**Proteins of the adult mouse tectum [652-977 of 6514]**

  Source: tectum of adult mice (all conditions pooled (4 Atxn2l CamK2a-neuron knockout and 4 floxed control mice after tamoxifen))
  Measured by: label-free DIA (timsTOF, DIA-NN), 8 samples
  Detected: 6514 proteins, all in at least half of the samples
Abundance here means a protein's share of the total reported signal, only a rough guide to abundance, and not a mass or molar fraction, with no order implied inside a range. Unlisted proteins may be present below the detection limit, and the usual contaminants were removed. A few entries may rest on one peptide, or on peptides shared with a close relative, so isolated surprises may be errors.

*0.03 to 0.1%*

| gene name | name |
| --- | --- |
| AAK1 |  |
| ADH5 |  |
| ATP5PD |  |
| BPHL |  |
| BRK1 |  |
| CNTNAP2 |  |
| COPS5 |  |
| CPE |  |
| CRIP2 |  |
| CRYZL1 |  |
| CTNNA2 |  |
| CTNNB1 |  |
| CYC1 |  |
| DDB1 |  |
| DTD1 |  |
| GDAP1L1 |  |
| GNG4 |  |
| HSPA4L |  |
| KIAA0513 | KIAA0513 |
| MICAL3 |  |
| MYO1D |  |
| NCAM2 |  |
| NCS1 |  |
| PDCD6IP |  |
| PEA15 |  |
| PICALM |  |
| PLEC |  |
| PPM1A |  |
| PPP1R7 |  |
| PSMD6 |  |
| RAB18 |  |
| RABEP1 |  |
| RACK1 |  |
| RNF214 |  |
| RPL11 |  |
| RPL12 |  |
| RPS27A |  |
| RTN1 |  |
| STRAP |  |
| TCP1 |  |
| TFG |  |
| TIMM10 |  |
| TPT1 |  |
| VAMP1 |  |
| ZC2HC1A |  |

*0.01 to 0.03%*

  ACAA2
  ACADM
  ACAT2
  ACO1
  ACSL6
  ACTR3
  ADAM22
  ADAM23
  ADSS2
  AGK
  AGL
  AGRN
  AHI1
  AHSA1
  AIFM1
  AKR1B10
  ALDH1B1
  ANK1
  ANK3
  AP2A2
  AP3B2
  APOE
  APP
  ARRB1
  ASPSCR1
  ATIC
  ATL1
  BASP1
  BDH1
  BLMH
  BPNT1
  BSN
  C12orf57
  CACYBP
  CADM4
  CAP2
  CAPZA1
  CARHSP1
  CARTPT
  CASK
  CASKIN1
  CCDC50
  CDH13
  CDV3
  CENPV
  CHCHD3
  CIAPIN1
  CMAS
  CNBP
  COPS4
  COPS6
  CSNK2B
  CTBP1
  CYB5R3
  DARS1
  DBN1
  DBNL
  DCLK2
  DCTN3
  DCTN4
  DDX39B
  DDX3X
  DECR1
  DENR
  DHX9
  DIRAS2
  DLG3
  DTNA
  EIF3J
  EIF4A1
  ELAVL1
  EML5
  EPDR1
  ERC2
  FAHD2B
  FARSA
  FASN
  FAU
  FBXO2
  FECH
  FGG
  FLOT1
  FLOT2
  FSCN1
  FUBP1
  FUS
  FXR1
  G6PD
  GABRB2
  GAP43
  GDAP1
  GIT1
  GJA1
  GLOD4
  GMFB
  GMPS
  GNA13
  GNAS
  GNAZ
  GNB4
  GNB5
  GPS1
  GRIPAP1
  H2AC21
  HADHA
  HARS1
  HDGF
  HGS
  HMGCS1
  HNRNPC
  HNRNPF
  HNRNPLL
  HNRNPM
  HNRNPR
  HP1BP3
  HPCAL1
  HPX
  HSDL2
  HSPA12B
  HSPA1L
  HSPH1
  HYOU1
  INPP1
  INPP5A
  IQSEC1
  ITPA
  IVD
  KCNA1
  KCNIP4
  KCTD12
  KHSRP
  KIF5B
  KIF5C
  KLC1
  L1CAM
  LASP1
  LCMT1
  LETM1
  LGALSL
  LIN7A
  LIN7C
  LRP1
  LUC7L2
  MAP1LC3A
  MAP2K4
  MAP4
  MAT2A
  ME1
  MECP2
  MSN
  MYEF2
  MYH9
  MYO18A
  NAA50
  NARS1
  NDUFB3
  NDUFB8
  NDUFS8
  NECAP1
  NF1
  NFU1
  NHERF1
  NIPSNAP2
  NOVA1
  NPM1
  NRCAM
  NRN1
  NTRK2
  NUCB1
  PACS1
  PAFAH1B3
  PAICS
  PALS2
  PDXK
  PEPD
  PEX5L
  PFDN4
  PFDN6
  PFKL
  PFKP
  PGD
  PGP
  PHPT1
  PIP4K2C
  PIP5K1C
  PITPNB
  PPM1H
  PPP1CA
  PPP1CC
  PPP1R9B
  PREPL
  PRKAR1A
  PRKCB
  PRKCE
  PRMT1
  PRMT5
  PRXL2B
  PSAP
  PSIP1
  PSMA2
  PSMB1
  PSMB2
  PSMB7
  PSMC3
  PSMC4
  PSMC6
  PSMD11
  PSMD12
  PSMD2
  PSME1
  PTPRZ1
  RAB21
  RAB35
  RAB5A
  RAB5B
  RAB5C
  RAB6B
  RAD23A
  RALB
  RANBP1
  RANGAP1
  RAP1GAP
  RBM14
  RDX
  REEP3
  REEP5
  RELL2
  RMDN3
  ROCK2
  RPL13
  RPL22
  RPL24
  RPL35A
  RPL36
  RPL37A
  RPL4
  RPS16
  RPS25
  RPS5
  SAMM50
  SBDS
  SEPTIN9
  SFPQ
  SGIP1
  SGTA
  SLC12A2
  SLC17A6
  SLC25A1
  SLC25A18
  SLC7A14
  SNRPC
  SNRPD2
  SNX6
  SOD1
  SRCIN1
  SRSF5
  STAM
  SYNGAP1
  TARDBP
  THEM4
  TINAGL1
  TLN1
  TMEM65
  TMX4
  TPD52
  TPD52L2
  TRIM2
  TRIM28
  TSPAN2
  TTC7B
  UBE2M
  UBE2O
  UBR4
  UCHL3
  USP24
  USP38
  USP5
  VBP1
  WASF1
  WDR7
  YKT6